== DCC-interacting protein 13-beta (Appl2) in Rattus norvegicus ==

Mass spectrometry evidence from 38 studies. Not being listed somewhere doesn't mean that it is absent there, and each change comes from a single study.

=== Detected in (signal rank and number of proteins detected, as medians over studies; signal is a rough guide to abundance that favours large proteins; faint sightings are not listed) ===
* INS-1E cells — no. 1000 of 10000 (1 study)
* frontal cortex — no. 1600 of 6700 (1 study)
* Sertoli cells — no. 1300 of 4400 (1 study)
* trigeminal ganglion — no. 1400 of 4800 (1 study)
* spinal cord — no. 1800 of 5500 (4 studies, 1400 to 3200)
* heart — no. 2000 of 6500 (2 studies, 650 to 3400)
* prostate — no. 1600 of 3900 (1 study)
* spermatocytes — no. 1700 of 4300 (1 study)
* bone marrow mesenchymal stromal cells — no. 2300 of 7300 (1 study)
* liver — no. 2000 of 5200 (2 studies)
* testis — no. 1500 of 2900 (3 studies, 1400 to 1500)
* lateral septum — no. 1800 of 3800 (1 study)
* cerebellum molecular layer — no. 2100 of 5100 (1 study)
* hippocampus — no. 2100 of 5200 (6 studies, 1200 to 2800)
* cerebellar white matter — no. 2100 of 4900 (1 study)
* INS-1 cells — no. 2200 of 5000 (1 study)
* brain — no. 2000 of 3900 (3 studies, 1700 to 3600)
* INS-1 832/13 cells — no. 1800 of 3200 (1 study)
* spermatids — no. 2300 of 4200 (1 study)
* submandibular gland — no. 2700 of 4700 (1 study)
* right ventricle — no. 3000 of 5300 (1 study)
* kidney — no. 3700 of 7600 (2 studies, 2100 to 5300)
* medial amygdala — no. 2900 of 4500 (1 study)
* left ventricle — no. 3200 of 5400 (1 study)
* left atrium — no. 3400 of 5600 (1 study)
* lung — no. 4000 of 7600 (2 studies, 3600 to 4500)
* right atrium — no. 3500 of 5700 (1 study)
* neurointermediate lobe of pituitary — no. 4400 of 7400 (2 studies, 4300 to 4400)
* kidney tubules — no. 4000 of 5900 (1 study)
* heart primordium — no. 5000 of 7200 (1 study)

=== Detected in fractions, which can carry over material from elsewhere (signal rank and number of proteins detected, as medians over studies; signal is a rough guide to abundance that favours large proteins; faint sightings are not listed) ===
* INS-1E cells, cytoplasm — no. 580 of 6800 (1 study)
* frontal cortex, synaptosomes — no. 1400 of 6700 (1 study)

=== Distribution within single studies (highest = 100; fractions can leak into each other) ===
* testis 100, lung 25, kidney 24
* fractions of INS-1E cells: cytoplasm 100, whole 40, nucleus 8, membranes 6

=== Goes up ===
* liver of rats | ZSF1 obese HFpEF vs WKY control | 1.5-fold (n=5)

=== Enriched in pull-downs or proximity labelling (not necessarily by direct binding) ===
* anti-PAK1 or control IgG immunoprecipitates from primary rat oligodendrocyte cultures | PAK1 immunoprecipitation vs control IgG immunoprecipitation | quantified only in PAK1 IP (n=5)

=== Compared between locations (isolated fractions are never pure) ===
* Rattus norvegicus INS-1E cells | cytoplasm vs total lysate | 1.9-fold higher (n=3)
* Rattus norvegicus INS-1E cells | membrane fraction vs total lysate | 8.5-fold lower (n=3)
* Rattus norvegicus INS-1E cells | nucleus vs total lysate | 5.5-fold lower (n=3)
* Rattus norvegicus | testis vs kidney | 4.2-fold higher (n=4)